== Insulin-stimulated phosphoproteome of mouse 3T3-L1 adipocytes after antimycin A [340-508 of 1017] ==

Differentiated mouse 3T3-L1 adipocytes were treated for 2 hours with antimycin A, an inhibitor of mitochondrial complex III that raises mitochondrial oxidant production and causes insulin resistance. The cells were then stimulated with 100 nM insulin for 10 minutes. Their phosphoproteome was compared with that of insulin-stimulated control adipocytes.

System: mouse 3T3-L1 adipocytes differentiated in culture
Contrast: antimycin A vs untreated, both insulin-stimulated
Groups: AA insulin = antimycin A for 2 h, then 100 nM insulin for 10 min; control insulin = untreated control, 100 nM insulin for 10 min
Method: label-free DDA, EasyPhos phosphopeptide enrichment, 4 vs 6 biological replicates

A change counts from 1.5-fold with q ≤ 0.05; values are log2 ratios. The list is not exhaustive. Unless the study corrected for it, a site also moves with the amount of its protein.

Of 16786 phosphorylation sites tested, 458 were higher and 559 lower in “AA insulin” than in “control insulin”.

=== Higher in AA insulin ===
Traf3ip1 S316 (TRAF3-interacting protein 1) [Q149C2]: +1.5, 4/4 agree; Srrm1 S242 (Serine/arginine repetitive matrix protein 1) [Q52KI8]: +1.5, 4/4 agree; Ahnak S5287 (AHNAK nucleoprotein) [E9Q616]: +1.5, 4/4 agree; Cep170b S882 (Centrosomal protein of 170 kDa protein B) [Q80U49]: +1.5, 3/3 agree; Prrc2a S1108 (Protein PRRC2A) [Q7TSC1]: +1.5, 4/4 agree; Atxn2 S400 (Ataxin-2) [O70305]: +1.5, 4/4 agree; Smcr8 S488 (Guanine nucleotide exchange protein SMCR8) [Q3UMB5]: +1.5, 4/4 agree; Ubxn1 S270 (UBX domain-containing protein 1) [Q922Y1]: +1.4, 4/4 agree; Tm7sf2 S322 (Delta(14)-sterol reductase TM7SF2) [Q71KT5]: +1.4, 4/4 agree; Eef2k S473 (Eukaryotic elongation factor 2 kinase) [O08796]: +1.4, 4/4 agree; Atf2 T53 (Cyclic AMP-dependent transcription factor ATF-2) [P16951]: +1.4, 4/4 agree; Atf2 T51 (Cyclic AMP-dependent transcription factor ATF-2) [P16951]: +1.4, 4/4 agree; Amotl2 S736 (Angiomotin-like protein 2) [Q8K371]: +1.4, 3/3 agree; Bcl9l S931 (B-cell CLL/lymphoma 9-like protein) [Q67FY2]: +1.4, 4/4 agree; Stim1 S512 (Stromal interaction molecule 1) [P70302]: +1.4, 4/4 agree; Ark2n S76 (Protein ARK2N) [Q8BH50]: +1.4, 4/4 agree; Golga4 S93 (Golgin subfamily A member 4) [Q91VW5]: +1.3, 4/4 agree; Hnrnpm S431 (Heterogeneous nuclear ribonucleoprotein M) [Q9D0E1]: +1.3, 4/4 agree; Syap1 S298 (Synapse-associated protein 1) [Q9D5V6]: +1.3, 4/4 agree; Srrm2 S1455 (Serine/arginine repetitive matrix protein 2) [Q8BTI8]: +1.3, 2/2 agree; Atp2b1 S1139 (Plasma membrane calcium-transporting ATPase 1) [G5E829]: +1.3, 4/4 agree.
Rptor S722 (Regulatory-associated protein of mTOR) [Q8K4Q0]: +1.3, 4/4 agree; Rapgef1 S326 (CRK SH3-binding GNRP) [Q3UHC1]: +1.3, 4/4 agree; Prr5 S241 (Proline-rich protein 5) [Q812A5]: +1.3, 4/4 agree; Inpp5f S908 (Phosphatidylinositide phosphatase SAC2) [Q8CDA1]: +1.3, 4/4 agree; Ralgapb S710 (Ral GTPase-activating protein subunit beta) [Q8BQZ4]: +1.3, 4/4 agree; Cdc42bpa S1638 (Serine/threonine-protein kinase MRCK alpha) [Q3UU96]: +1.3, 4/4 agree; Acin1 T1329 (Apoptotic chromatin condensation inducer in the nucleus) [Q9JIX8]: +1.3, 4/4 agree; Pnpla6 S433 (Patatin-like phospholipase domain-containing protein 6) [Q3TRM4]: +1.3, 4/4 agree; Pex14 S334 (Peroxisomal membrane protein PEX14) [Q9R0A0]: +1.3, 4/4 agree; Stim2 S718 (Stromal interaction molecule 2) [P83093]: +1.3, 4/4 agree; Mfap1a/Mfap1b S361 (Microfibrillar-associated protein 1A) [C0HKD8]: +1.3, 4/4 agree; Synrg S974 (Synergin gamma) [Q5SV85]: +1.3, 4/4 agree; Bnip3l S64 (BCL2/adenovirus E1B 19 kDa protein-interacting protein 3-like) [Q9Z2F7]: +1.3, 4/4 agree; Kif5b S945 (Kinesin-1 heavy chain) [Q61768]: +1.3, 4/4 agree; Bnip3l S61 (BCL2/adenovirus E1B 19 kDa protein-interacting protein 3-like) [Q9Z2F7]: +1.3, 4/4 agree; Vipas39 S119 (Spermatogenesis-defective protein 39 homolog) [Q8BGQ1]: +1.2, 4/4 agree; Ppp1r11 T107 (E3 ubiquitin-protein ligase PPP1R11) [Q8K1L5]: +1.2, 4/4 agree; Osbp S380 (Oxysterol-binding protein 1) [Q3B7Z2]: +1.2, 4/4 agree; Plekhm1 S491 (Pleckstrin homology domain-containing family M member 1) [Q7TSI1]: +1.2, 4/4 agree; Prkab1 S108 (5'-AMP-activated protein kinase subunit beta-1) [Q9R078]: +1.2, 4/4 agree; Plcb1 S1199 (1-phosphatidylinositol 4,5-bisphosphate phosphodiesterase beta-1) [Q9Z1B3]: +1.2, 2/2 agree.
Pnn S66 (Pinin) [O35691]: +1.2, 4/4 agree; Acin1 S1328 (Apoptotic chromatin condensation inducer in the nucleus) [Q9JIX8]: +1.2, 4/4 agree; Ubxn7 S266 (UBX domain-containing protein 7) [Q6P5G6]: +1.2, 4/4 agree; Yap1 S382 (Transcriptional coactivator YAP1) [P46938]: +1.2, 4/4 agree; Ahnak S5350 (AHNAK nucleoprotein) [E9Q616]: +1.2, 4/4 agree; Birc6 S546 (Dual E2 ubiquitin-conjugating enzyme/E3 ubiquitin-protein ligase BIRC6) [O88738]: +1.2, 4/4 agree; Cd248 T756 (Endosialin) [Q91V98]: +1.2, 3/3 agree; Cav2 S160 (Caveolin-2) [Q9WVC3]: +1.2, 4/4 agree; Srrm2 S1453 (Serine/arginine repetitive matrix protein 2) [Q8BTI8]: +1.2, 2/2 agree; Araf Y155 (Serine/threonine-protein kinase A-Raf) [P04627]: +1.2, 3/3 agree; Zhx1 T653 (Zinc fingers and homeoboxes protein 1) [P70121]: +1.2, 4/4 agree; Acin1 S1326 (Apoptotic chromatin condensation inducer in the nucleus) [Q9JIX8]: +1.2, 4/4 agree; Pnn S100 (Pinin) [O35691]: +1.1, 4/4 agree; Hdgfl2 T136 (Hepatoma-derived growth factor-related protein 2) [Q3UMU9]: +1.1, 3/3 agree; Plin1 S410 (Perilipin-1) [Q8CGN5]: +1.1, 4/4 agree; Ahnak S5393 (AHNAK nucleoprotein) [E9Q616]: +1.1, 4/4 agree; Ahnak S1036 (AHNAK nucleoprotein) [E9Q616]: +1.1, 4/4 agree; Srrm1 S674 (Serine/arginine repetitive matrix protein 1) [Q52KI8]: +1.1, 4/4 agree; Brd8 S456 (Bromodomain-containing protein 8) [Q8R3B7]: +1.1, 4/4 agree; MGI:2138299 S189 (Ashwin) [Q922M7]: +1.1, 4/4 agree; Esyt2 S663 (Extended synaptotagmin-2) [Q3TZZ7]: +1.1, 4/4 agree.
Ahnak S5555 (AHNAK nucleoprotein) [E9Q616]: +1.1, 4/4 agree; Limch1 S233 (LIM and calponin homology domains-containing protein 1) [Q3UH68]: +1.1, 3/3 agree; Lemd2 S509 (LEM domain-containing protein 2) [Q6DVA0]: +1.1, 3/3 agree; Asf1a S166 (Histone chaperone ASF1A) [Q9CQE6]: +1.1, 4/4 agree; Chmp1a S182 (Charged multivesicular body protein 1a) [Q921W0]: +1.1, 4/4 agree; Ppip5k1 S939 (Inositol hexakisphosphate and diphosphoinositol-pentakisphosphate kinase 1) [A2ARP1]: +1.1, 4/4 agree; Ppp1r12c S431 (Protein phosphatase 1 regulatory subunit 12C) [Q3UMT1]: +1.1, 4/4 agree; Bcl9l S121 (B-cell CLL/lymphoma 9-like protein) [Q67FY2]: +1.1, 4/4 agree; Trip11 S635 (Thyroid hormone receptor interactor 11) [E9Q512]: +1.1, 4/4 agree; Ahnak S5198 (AHNAK nucleoprotein) [E9Q616]: +1.1, 4/4 agree; Srrm1 T404 (Serine/arginine repetitive matrix protein 1) [Q52KI8]: +1.1, 4/4 agree; Srrm1 S401 (Serine/arginine repetitive matrix protein 1) [Q52KI8]: +1.1, 4/4 agree; Bcl7b S148 (B-cell CLL/lymphoma 7 protein family member B) [Q921K9]: +1.1, 4/4 agree; Gigyf1 S863 (GRB10-interacting GYF protein 1) [Q99MR1]: +1.1, 4/4 agree; Ppp1r12c S454 (Protein phosphatase 1 regulatory subunit 12C) [Q3UMT1]: +1.1, 4/4 agree; Ppp2r5a S49 (Serine/threonine-protein phosphatase 2A 56 kDa regulatory subunit alpha isoform) [Q6PD03]: +1.1, 4/4 agree; Optn S187 (Optineurin) [Q8K3K8]: +1.1, 4/4 agree; Lsp1 T166 (Lymphocyte-specific protein 1) [P19973]: +1.1, 4/4 agree; Fcho2 S403 (F-BAR domain only protein 2) [Q3UQN2]: +1.1, 4/4 agree; Phka2 S729 (Phosphorylase b kinase regulatory subunit alpha, liver isoform) [Q8BWJ3]: +1.1, 4/4 agree; Zc3h13 S1093 (Zinc finger CCCH domain-containing protein 13) [E9Q784]: +1.1, 4/4 agree.

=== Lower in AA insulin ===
Trappc12 S309 (Trafficking protein particle complex subunit 12) [Q8K2L8]: -1.1, 4/4 agree; Zmiz2 S395 (Zinc finger MIZ domain-containing protein 2) [Q8CIE2]: -1.1, 4/4 agree; Gatad2b S339 (Transcriptional repressor p66-beta) [Q8VHR5]: -1.1, 4/4 agree; Ppp1r3b S260 (Protein phosphatase 1 regulatory subunit 3B) [Q8C767]: -1.1, 4/4 agree; Ivns1abp T330 (Influenza virus NS1A-binding protein homolog) [Q920Q8]: -1.1, 4/4 agree; Ppp1r13l S183 (RelA-associated inhibitor) [Q5I1X5]: -1.1, 4/4 agree; Tax1bp3 S2 (Tax1-binding protein 3) [Q9DBG9]: -1.0, 3/3 agree; Pa2g4 S2 (Proliferation-associated protein 2G4) [P50580]: -1.0, 4/4 agree; Larp1 S751 (La-related protein 1) [Q6ZQ58]: -1.0, 4/4 agree; Gga2 S418 (ADP-ribosylation factor-binding protein GGA2) [Q6P5E6]: -1.0, 4/4 agree; Borcs5 S75 (BLOC-1-related complex subunit 5) [Q9D920]: -1.0, 4/4 agree; Strap T345 (Serine-threonine kinase receptor-associated protein) [Q9Z1Z2]: -1.0, 3/3 agree; Rps6 S244 (Small ribosomal subunit protein eS6) [P62754]: -1.0, 4/4 agree; Adnp S408 (Activity-dependent neuroprotector homeobox protein) [Q9Z103]: -1.0, 3/3 agree; Znf106 S876 (Zinc finger protein 106) [O88466]: -1.0, 4/4 agree; Naa80 S44 (N-alpha-acetyltransferase 80) [Q9R123]: -1.0, 3/3 agree; H2ax S137 and/or S140 (Histone H2AX) [P27661]: -1.0, 4/4 agree; Map2k1 T292 (Dual specificity mitogen-activated protein kinase kinase 1) [P31938]: -1.0, 4/4 agree; Asap1 S1059 (Arf-GAP with SH3 domain, ANK repeat and PH domain-containing protein 1) [Q9QWY8]: -1.0, 3/3 agree; Setd1a S1176 (Histone-lysine N-methyltransferase SETD1A) [E9PYH6]: -1.0, 4/4 agree; Znf106 S470 (Zinc finger protein 106) [O88466]: -1.0, 4/4 agree; Palld S901 (Palladin) [Q9ET54]: -1.0, 4/4 agree; Afg2a S244 (ATPase family gene 2 protein homolog A) [Q3UMC0]: -1.0, 4/4 agree; Myh10 S1952 (Myosin-10) [Q61879]: -1.0, 4/4 agree; Tomm22 S15 (Mitochondrial import receptor subunit TOM22 homolog) [Q9CPQ3]: -1.0, 4/4 agree; Gsk3a S41 (Glycogen synthase kinase-3 alpha) [Q2NL51]: -1.0, 4/4 agree.
Rps6 S236 (Small ribosomal subunit protein eS6) [P62754]: -1.0, 4/4 agree; Dennd4c S1321 (DENN domain-containing protein 4C) [A6H8H2]: -1.0, 4/4 agree; Rfx5 S535 and/or S538 (DNA-binding protein Rfx5) [Q9JL61]: -1.0, 4/4 agree; Wfs1 S11 (Wolframin) [P56695]: -1.0, 4/4 agree; Tfeb S331 (Transcription factor EB) [Q9R210]: -1.0, 4/4 agree; Rab3gap1 S536 (Rab3 GTPase-activating protein catalytic subunit) [Q80UJ7]: -1.0, 4/4 agree; Tns1 S604 (Tensin-1) [E9Q0S6]: -1.0, 4/4 agree; Ncbp1 S22 (Nuclear cap-binding protein subunit 1) [Q3UYV9]: -1.0, 4/4 agree; Dync1li1 T513 (Cytoplasmic dynein 1 light intermediate chain 1) [Q8R1Q8]: -1.0, 4/4 agree; Pik3c2a S261 (Phosphatidylinositol 4-phosphate 3-kinase C2 domain-containing subunit alpha) [Q61194]: -1.0, 4/4 agree; Pelo S55 (Protein pelota homolog) [Q80X73]: -1.0, 4/4 agree; Pdxdc1 T691 (Pyridoxal-dependent decarboxylase domain-containing protein 1) [Q99K01]: -1.0, 4/4 agree; Ppp2r5a S42 (Serine/threonine-protein phosphatase 2A 56 kDa regulatory subunit alpha isoform) [Q6PD03]: -1.0, 4/4 agree; Sh3pxd2a S546 (SH3 and PX domain-containing protein 2A) [O89032]: -1.0, 4/4 agree; Tex2 S195 (Testis-expressed protein 2) [Q6ZPJ0]: -1.0, 4/4 agree; Dagla S954 (Diacylglycerol lipase-alpha) [Q6WQJ1]: -1.0, 4/4 agree; Tjp2 Y1143 and/or S1151 (Tight junction protein 2) [Q9Z0U1]: -1.0, 3/3 agree; Tns2 S1003 (Tensin-2) [Q8CGB6]: -1.0, 4/4 agree; Parva S14 and/or S19 (Alpha-parvin) [Q9EPC1]: -1.0, 3/3 agree; Rab3d S10 (Ras-related protein Rab-3D) [P35276]: -1.0, 3/3 agree; Plekhg3 S1291 (Pleckstrin homology domain-containing family G member 3) [Q4VAC9]: -1.0, 4/4 agree; Sorbs1 S261 (Sorbin and SH3 domain-containing protein 1) [Q62417]: -1.0, 4/4 agree; Nfia S356 (Nuclear factor 1 A-type) [Q02780]: -1.0, 3/3 agree; Rnf113a1 S6 (Ring finger protein 113A1) [Q8R3P8]: -1.0, 4/4 agree; Rps6kb1 S441 and/or T444 (Ribosomal protein S6 kinase beta-1) [Q8BSK8]: -1.0, 4/4 agree; Phka2 S735 (Phosphorylase b kinase regulatory subunit alpha, liver isoform) [Q8BWJ3]: -1.0, 4/4 agree.
Gphn S188 (Gephyrin) [Q8BUV3]: -1.0, 4/4 agree; Scrib S1287 (Protein scribble homolog) [Q80U72]: -0.9, 4/4 agree; Wiz S1050 (Protein Wiz) [O88286]: -0.9, 4/4 agree; Pdzd2 S923 (PDZ domain-containing protein 2) [E9Q1M1]: -0.9, 4/4 agree; Niban2 S699 (Protein Niban 2) [Q8R1F1]: -0.9, 4/4 agree; Rhbdf2 S293 (Inactive rhomboid protein 2) [Q80WQ6]: -0.9, 4/4 agree; Pde3b S512 (cGMP-inhibited 3',5'-cyclic phosphodiesterase 3B) [Q61409]: -0.9, 4/4 agree; Dvl3 S48 (Segment polarity protein dishevelled homolog DVL-3) [Q61062]: -0.9, 4/4 agree; Phip S674 (PH-interacting protein) [Q8VDD9]: -0.9, 2/2 agree; Mast3 S1289 (Microtubule-associated serine/threonine-protein kinase 3) [Q3U214]: -0.9, 4/4 agree; Farp2 S1058 (FERM, ARHGEF and pleckstrin domain-containing protein 2) [Q91VS8]: -0.9, 4/4 agree; Nfatc4 S311 (Nuclear factor of activated T-cells, cytoplasmic 4) [Q8K120]: -0.9, 2/2 agree; Arhgap29 S1040 (Rho GTPase-activating protein 29) [Q8CGF1]: -0.9, 2/2 agree; Tex264 S243 (Testis-expressed protein 264 homolog) [E9Q137]: -0.9, 4/4 agree; Psmf1 S189 (Proteasome inhibitor PI31 subunit) [Q8BHL8]: -0.9, 4/4 agree; Rai1 T1329 (Retinoic acid-induced protein 1) [Q61818]: -0.9, 4/4 agree; Sun2 S12 (SUN domain-containing protein 2) [Q8BJS4]: -0.9, 4/4 agree; Epb41l2 S86 (Band 4.1-like protein 2) [O70318]: -0.9, 4/4 agree; Mlxip T35 (MLX-interacting protein) [Q2VPU4]: -0.9, 2/2 agree; Pdzd2 S1818 (PDZ domain-containing protein 2) [E9Q1M1]: -0.9, 4/4 agree; Gphn S194 (Gephyrin) [Q8BUV3]: -0.9, 4/4 agree; Tbcc S17 (Tubulin-specific chaperone C) [Q8VCN9]: -0.9, 4/4 agree; Mfsd8 S18 (Major facilitator superfamily domain-containing protein 8) [Q8BH31]: -0.9, 4/4 agree; Rps6kb1 S427 (Ribosomal protein S6 kinase beta-1) [Q8BSK8]: -0.9, 4/4 agree; Ankle2 S820 (Ankyrin repeat and LEM domain-containing protein 2) [Q6P1H6]: -0.9, 4/4 agree; Hmgxb4 S490 (High mobility group protein 2-like 1) [Q80Y32]: -0.9, 4/4 agree.
Dhx29 S198 (ATP-dependent RNA helicase DHX29) [Q6PGC1]: -0.9, 3/3 agree; Dab2ip S995 (Disabled homolog 2-interacting protein) [Q3UHC7]: -0.9, 4/4 agree; Mtx3 S311 (Metaxin) [D3YTP3]: -0.9, 4/4 agree; Ppargc1b S154 (Peroxisome proliferator-activated receptor gamma coactivator 1-beta) [Q8VHJ7]: -0.9, 4/4 agree; Araf T181 (Serine/threonine-protein kinase A-Raf) [P04627]: -0.9, 4/4 agree; Araf S186 (Serine/threonine-protein kinase A-Raf) [P04627]: -0.9, 4/4 agree; Usp10 S223 (Ubiquitin carboxyl-terminal hydrolase 10) [P52479]: -0.9, 4/4 agree.